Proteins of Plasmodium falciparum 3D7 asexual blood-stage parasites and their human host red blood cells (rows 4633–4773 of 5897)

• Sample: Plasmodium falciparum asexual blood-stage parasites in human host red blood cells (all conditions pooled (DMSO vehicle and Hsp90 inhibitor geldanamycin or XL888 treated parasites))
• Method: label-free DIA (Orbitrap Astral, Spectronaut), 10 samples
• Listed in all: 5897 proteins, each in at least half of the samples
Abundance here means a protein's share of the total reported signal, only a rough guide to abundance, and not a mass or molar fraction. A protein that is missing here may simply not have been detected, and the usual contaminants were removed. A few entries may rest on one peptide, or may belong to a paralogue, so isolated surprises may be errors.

CRAL/TRIO domain-containing protein, putative (PF3D7_0626400) [C6KTA0] from Plasmodium falciparum: 17 ppm; YrhK domain-containing protein (PF3D7_1437500) [Q8IL91] from Plasmodium falciparum: 17 ppm; DNA-directed RNA polymerase III subunit RPC3 (PF3D7_1145800) [Q8IHR0] from Plasmodium falciparum: 17 ppm; PRA1 family protein (PF3D7_1347300) [A0A5K1K8X9] from Plasmodium falciparum: 17 ppm; Exonuclease 1 (PF3D7_0725000) [Q8IBK1] from Plasmodium falciparum: 17 ppm; Rifin (PF3D7_0901500) [Q8I3D2] from Plasmodium falciparum: 17 ppm; Serine/threonine-protein phosphatase (PF3D7_0925400) [Q8I2Q4] from Plasmodium falciparum: 17 ppm; Cullin-2 (CUL2) [Q13617] from Homo sapiens: 17 ppm; Epsin-2 (EPN2) [O95208] from Homo sapiens: 17 ppm; Zinc finger CCCH-type antiviral protein 1-like (ZC3HAV1L) [Q96H79] from Homo sapiens: 17 ppm; Protein O-linked-mannose beta-1,4-N-acetylglucosaminyltransferase 2 (POMGNT2) [Q8NAT1] from Homo sapiens: 17 ppm; ATP synthase-associated protein, putative (PF3D7_0815400) [Q8IAZ1] from Plasmodium falciparum: 17 ppm; C-reactive protein (CRP) [P02741] from Homo sapiens: 17 ppm, detected in 8 of 10; Dihydrolipoyllysine-residue acetyltransferase component of pyruvate dehydrogenase complex, mitochondrial (DLAT) [P10515] from Homo sapiens: 17 ppm; Pfmc-2TM Maurer's cleft two transmembrane protein (PF3D7_0631400) [C6KTE8] from Plasmodium falciparum: 17 ppm; Zinc finger ZZ-type and EF-hand domain-containing protein 1 (ZZEF1) [O43149] from Homo sapiens: 17 ppm; Thioredoxin-like protein, putative (PF3D7_1124200) [A0A143ZYU5] from Plasmodium falciparum: 17 ppm; Thioredoxin domain-containing protein (PF3D7_1234000) [Q8I582] from Plasmodium falciparum: 17 ppm; DnaJ protein, putative (PF3D7_1126300.1) [A0A143ZZE4] from Plasmodium falciparum: 17 ppm.
Uncharacterized protein (PF3D7_0505400) [Q8I448] from Plasmodium falciparum: 17 ppm; Tetratricopeptide repeat protein, putative (PF3D7_1303700) [Q8IES8] from Plasmodium falciparum: 17 ppm, detected in 9 of 10; E3 ubiquitin-protein ligase NEDD4-like (NEDD4L) [Q96PU5] from Homo sapiens: 17 ppm; Importin-11 (IPO11) [Q9UI26] from Homo sapiens: 17 ppm; Guanosine-3',5'-bis(diphosphate) 3'-pyrophosphohydrolase MESH1 (HDDC3) [Q8N4P3] from Homo sapiens: 17 ppm; Twinfilin-2 (TWF2) [Q6IBS0] from Homo sapiens: 17 ppm, detected in 9 of 10; Chloride intracellular channel protein 4 (CLIC4) [Q9Y696] from Homo sapiens: 17 ppm, detected in 7 of 10; Vacuolar protein sorting-associated protein 3 (PF3D7_0916400) [C0H539] from Plasmodium falciparum: 17 ppm; Mitochondrial carrier protein, putative (PF3D7_0108400.2) [A0A143ZV51] from Plasmodium falciparum: 17 ppm; ATP synthase F(1) complex subunit delta, mitochondrial (ATP5F1D) [P30049] from Homo sapiens: 17 ppm, detected in 9 of 10; Cytochrome c oxidase subunit ApiCOX35, putative (PF3D7_0306500) [O97246] from Plasmodium falciparum: 17 ppm; AAA family ATPase, putative (PF3D7_0803500) [Q8IAN5] from Plasmodium falciparum: 17 ppm; Cystatin-B (CSTB) [P04080] from Homo sapiens: 17 ppm; Small ribosomal subunit protein eS7 (RPS7) [P62081] from Homo sapiens: 17 ppm; Symplekin C-terminal domain-containing protein (PF3D7_1327000) [A0A5K1K8S6] from Plasmodium falciparum: 17 ppm; Sterol-4-alpha-carboxylate 3-dehydrogenase, decarboxylating (NSDHL) [Q15738] from Homo sapiens: 17 ppm; Disco-interacting protein 2 homolog B (DIP2B) [Q9P265] from Homo sapiens: 17 ppm; AMP deaminase 2 (AMPD2) [Q01433] from Homo sapiens: 17 ppm; Structural maintenance of chromosomes protein 4 (SMC4) [Q9NTJ3] from Homo sapiens: 17 ppm.
Uncharacterized protein (PF3D7_0301500) [O97331] from Plasmodium falciparum: 17 ppm; Plasmodium RESA N-terminal domain-containing protein (PF3D7_0936200) [Q8I2F8] from Plasmodium falciparum: 17 ppm, detected in 9 of 10; Uncharacterized protein (PF3D7_0206500) [O96158] from Plasmodium falciparum: 17 ppm; Uncharacterized protein (PF3D7_0112900) [Q9U0N2] from Plasmodium falciparum: 17 ppm; Protein SCAF11 (SCAF11) [Q99590] from Homo sapiens: 17 ppm, detected in 7 of 10; 3'-5' exonuclease, putative (PF3D7_0204800) [O96144] from Plasmodium falciparum: 17 ppm, detected in 9 of 10; Stimulator of interferon genes protein (STING1) [Q86WV6] from Homo sapiens: 17 ppm, detected in 9 of 10; Aldehyde dehydrogenase, mitochondrial (ALDH2) [P05091] from Homo sapiens: 17 ppm, detected in 6 of 10; Dolichyl-diphosphooligosaccharide--protein glycosyltransferase 48 kDa subunit (PF3D7_0919600) [Q8I2V7] from Plasmodium falciparum: 17 ppm; SCY1-like protein 2 (SCYL2) [Q6P3W7] from Homo sapiens: 17 ppm; Uncharacterized protein (PF3D7_1121200) [Q8IIF5] from Plasmodium falciparum: 17 ppm, detected in 8 of 10; Deubiquitinating protein VCPIP1 (VCPIP1) [Q96JH7] from Homo sapiens: 17 ppm; Plasmodium RESA N-terminal domain-containing protein (PF3D7_1253100) [Q8I4Q5] from Plasmodium falciparum: 17 ppm; TP53-regulated inhibitor of apoptosis 1 (TRIAP1) [O43715] from Homo sapiens: 17 ppm, detected in 7 of 10; Palmitoyltransferase (PF3D7_0528400) [Q8I3I3] from Plasmodium falciparum: 17 ppm, detected in 9 of 10; Uncharacterized protein (PF3D7_1303600) [Q8IES9] from Plasmodium falciparum: 17 ppm, detected in 6 of 10; 1-acyl-sn-glycerol-3-phosphate acyltransferase alpha (AGPAT1) [Q99943] from Homo sapiens: 17 ppm; Zinc finger protein (PF3D7_0814500) [Q8IAY2] from Plasmodium falciparum: 17 ppm; Uncharacterized protein (PF3D7_1011100) [Q8IJT4] from Plasmodium falciparum: 17 ppm.
TBC1 domain family member 13 (TBC1D13) [Q9NVG8] from Homo sapiens: 17 ppm; Large ribosomal subunit protein uL23m (PF3D7_1239100) [Q8I532] from Plasmodium falciparum: 17 ppm, detected in 8 of 10; AFG1-like ATPase, putative (PF3D7_0521800) [C0H4F6] from Plasmodium falciparum: 17 ppm; Isoamyl acetate-hydrolyzing esterase 1 homolog (IAH1) [Q2TAA2] from Homo sapiens: 17 ppm; Cell cycle associated protein (PF3D7_0710000) [Q8IBZ0] from Plasmodium falciparum: 17 ppm; Serine/threonine-protein kinase A-Raf (ARAF) [P10398] from Homo sapiens: 17 ppm; Uncharacterized membrane protein (PF07_0086) [Q8IBP1] from Plasmodium falciparum: 17 ppm; Reticulocyte-binding protein homolog 1 (RH1) [P86148] from Plasmodium falciparum: 17 ppm; RanBP2-type domain-containing protein (PF3D7_0722000) [Q8IBN2] from Plasmodium falciparum: 17 ppm; Rho GDP-dissociation inhibitor 1 (ARHGDIA) [P52565] from Homo sapiens: 17 ppm; Ubiquitin-conjugating enzyme E2 R1 (CDC34) [P49427] from Homo sapiens: 17 ppm, detected in 8 of 10; P-loop containing nucleoside triphosphate hydrolase, putative (PF3D7_1140300) [Q8IHW2] from Plasmodium falciparum: 17 ppm; Replication termination factor, putative (PF3D7_0926900) [Q8I2P0] from Plasmodium falciparum: 17 ppm; Lys-63-specific deubiquitinase BRCC36 (BRCC3) [P46736] from Homo sapiens: 17 ppm; Kinase (PF3D7_1316100) [Q8IEF3] from Plasmodium falciparum: 17 ppm; Protein transport protein Sec24C (SEC24C) [P53992] from Homo sapiens: 17 ppm, detected in 9 of 10; Acyl-CoA synthetase (PF3D7_0401900) [Q8I0V8] from Plasmodium falciparum: 17 ppm; TBC1 domain family member 15 (TBC1D15) [Q8TC07] from Homo sapiens: 17 ppm, detected in 8 of 10; RNA-binding protein s1, putative (PF3D7_1131000) [Q8II54] from Plasmodium falciparum: 17 ppm.
Erythrocyte membrane protein 1, PfEMP1 (PF3D7_0600200) [C6KSK8] from Plasmodium falciparum: 17 ppm, detected in 9 of 10; Cytochrome b5 (CYB5A) [P00167] from Homo sapiens: 17 ppm; Golgi to ER traffic protein 4 homolog (GET4) [Q7L5D6] from Homo sapiens: 17 ppm; lysine--tRNA ligase (PF3D7_1416800) [Q8ILS8] from Plasmodium falciparum: 17 ppm, detected in 9 of 10; Ribosomal protein/NADH dehydrogenase domain-containing protein (PF3D7_1204700) [Q8I5Z8] from Plasmodium falciparum: 17 ppm; Hepatoma-derived growth factor (HDGF) [P51858] from Homo sapiens: 17 ppm; Uncharacterized protein (PF3D7_0703000) [Q8IC40] from Plasmodium falciparum: 17 ppm; SNARE associated Golgi protein, putative (PF3D7_0611000) [C6KSV5] from Plasmodium falciparum: 17 ppm, detected in 8 of 10; Caspase-6 (CASP6) [P55212] from Homo sapiens: 17 ppm; Erythrocyte membrane protein 1, PfEMP1 (PF3D7_0413100) [Q8I1V6] from Plasmodium falciparum: 17 ppm; General vesicular transport factor p115 (USO1) [O60763] from Homo sapiens: 17 ppm; Uncharacterized protein (PF3D7_0802400) [Q8IAM4] from Plasmodium falciparum: 17 ppm; Uncharacterized protein (PF3D7_1111700) [Q8IIP6] from Plasmodium falciparum: 17 ppm; Erythrocyte membrane protein 1, PfEMP1 (PF3D7_0420900) [Q8IFQ5] from Plasmodium falciparum: 17 ppm; Cytoplasmic tRNA 2-thiolation protein 2, putative (PF3D7_1441000) [Q8IL60] from Plasmodium falciparum: 17 ppm; FH1/FH2 domain-containing protein 1 (FHOD1) [Q9Y613] from Homo sapiens: 17 ppm; Polypeptide N-acetylgalactosaminyltransferase 4 (GALNT4) [Q8N4A0] from Homo sapiens: 17 ppm; Protein AMR2 (PF3D7_0518100) [Q8I3S7] from Plasmodium falciparum: 17 ppm; Phosphofurin acidic cluster sorting protein 1 (PACS1) [Q6VY07] from Homo sapiens: 16 ppm.
Leucine-rich repeat protein (PF3D7_0906700) [C0H521] from Plasmodium falciparum: 16 ppm, detected in 9 of 10; F-box only protein 4 (FBXO4) [Q9UKT5] from Homo sapiens: 16 ppm; Phosphatidylinositol N-acetylglucosaminyltransferase subunit GPI1 (PF3D7_0618900.2) [A0A143ZZN8] from Plasmodium falciparum: 16 ppm; UDP-glucose 4-epimerase (GALE) [Q14376] from Homo sapiens: 16 ppm; NADH dehydrogenase [ubiquinone] iron-sulfur protein 8, mitochondrial (NDUFS8) [O00217] from Homo sapiens: 16 ppm; Hydroxyacyl-coenzyme A dehydrogenase, mitochondrial (HADH) [Q16836] from Homo sapiens: 16 ppm, detected in 9 of 10; Myelin protein zero-like protein 1 (MPZL1) [O95297] from Homo sapiens: 16 ppm, detected in 9 of 10; Erythrocyte vesicle protein 1 (PF3D7_0410000) [Q9U0I6] from Plasmodium falciparum: 16 ppm; Josephin-1 (JOSD1) [Q15040] from Homo sapiens: 16 ppm, detected in 7 of 10; Stevor (PF3D7_0631900) [C6KTF1] from Plasmodium falciparum: 16 ppm; Uncharacterized protein (PF3D7_0415200) [Q8I1T6] from Plasmodium falciparum: 16 ppm; O-phosphoseryl-tRNA(Sec) selenium transferase (SEPSECS) [Q9HD40] from Homo sapiens: 16 ppm; Nucleoprotein TPR (TPR) [P12270] from Homo sapiens: 16 ppm, detected in 8 of 10; UDP-N-acetylglucosamine--dolichyl-phosphate N-acetylglucosaminephosphotransferase (PF3D7_0321200) [O97321] from Plasmodium falciparum: 16 ppm, detected in 7 of 10; Zinc finger protein, putative (PF3D7_0517900) [C0H4E5] from Plasmodium falciparum: 16 ppm; Heptatricopeptide repeat-containing protein (PF3D7_1018900) [Q8IJL3] from Plasmodium falciparum: 16 ppm; Elongation factor Ts, mitochondrial (PF3D7_1442800) [Q8IL43] from Plasmodium falciparum: 16 ppm; Glucose-6-phosphate isomerase (GPI) [P06744] from Homo sapiens: 16 ppm; PH domain-containing protein, putative (PF3D7_0205800) [C6S3B1] from Plasmodium falciparum: 16 ppm, detected in 9 of 10.
Huntingtin (HTT) [P42858] from Homo sapiens: 16 ppm; Trifunctional enzyme subunit alpha, mitochondrial (HADHA) [P40939] from Homo sapiens: 16 ppm; tRNA-intron lyase (PF3D7_1454100) [Q8I718] from Plasmodium falciparum: 16 ppm, detected in 8 of 10; BRISC and BRCA1-A complex member 2 (BABAM2) [Q9NXR7] from Homo sapiens: 16 ppm; Bis(5'-nucleosyl)-tetraphosphatase [asymmetrical] (NUDT2) [P50583] from Homo sapiens: 16 ppm, detected in 8 of 10; GTP-binding protein, putative (PF3D7_0513400) [C0H4D6] from Plasmodium falciparum: 16 ppm; 1-acyl-sn-glycerol-3-phosphate acyltransferase gamma (AGPAT3) [Q9NRZ7] from Homo sapiens: 16 ppm, detected in 8 of 10; Arf-GAP with coiled-coil, ANK repeat and PH domain-containing protein 2 (ACAP2) [Q15057] from Homo sapiens: 16 ppm; Jupiter microtubule associated homolog 2 (JPT2) [Q9H910] from Homo sapiens: 16 ppm; Uncharacterized protein (PF3D7_0217400) [A0A143ZYK0] from Plasmodium falciparum: 16 ppm, detected in 9 of 10; Uncharacterized protein (PF3D7_1441500) [Q8IL55] from Plasmodium falciparum: 16 ppm, detected in 9 of 10; WW domain-binding protein 11, putative (PF3D7_1428100) [Q8ILI4] from Plasmodium falciparum: 16 ppm; Cytohesin-1 (CYTH1) [Q15438] from Homo sapiens: 16 ppm; Uncharacterized protein (PF3D7_0820800) [Q8IB42] from Plasmodium falciparum: 16 ppm; Serine/threonine-protein phosphatase 2B catalytic subunit beta isoform (PPP3CB/PPP3CC/PPP3CA) [P16298] from Homo sapiens: 16 ppm, detected in 8 of 10; AAA family ATPase, putative (PF3D7_0806000) [C0H4S0] from Plasmodium falciparum: 16 ppm; Bifunctional glutamate/proline--tRNA ligase (EPRS1) [P07814] from Homo sapiens: 16 ppm; U6 snRNA-associated Sm-like protein LSm4 (LSM4) [Q9Y4Z0] from Homo sapiens: 16 ppm, detected in 9 of 10; GRB2-related adapter protein 2 (GRAP2) [O75791] from Homo sapiens: 16 ppm, detected in 9 of 10.
Pre-mRNA polyadenylation factor Fip1 domain-containing protein (PF3D7_0933900) [Q8I2H9] from Plasmodium falciparum: 16 ppm; General transcription factor 3C polypeptide 5, putative (PF3D7_1210400) [Q8I5U5] from Plasmodium falciparum: 16 ppm; Uncharacterized protein (PF3D7_0614900) [C6KSZ0] from Plasmodium falciparum: 16 ppm, detected in 9 of 10; Transmembrane 9 superfamily member 4 (TM9SF4) [Q92544] from Homo sapiens: 16 ppm; Uncharacterized protein (PF3D7_1019500.1) [A0A143ZXG9] from Plasmodium falciparum: 16 ppm; Uncharacterized protein (PF3D7_0521200) [C0H4F4] from Plasmodium falciparum: 16 ppm; Uncharacterized protein (PF3D7_1227300) [Q8I5E5] from Plasmodium falciparum: 16 ppm; Rho GTPase-activating protein 17 (ARHGAP17) [Q68EM7] from Homo sapiens: 16 ppm.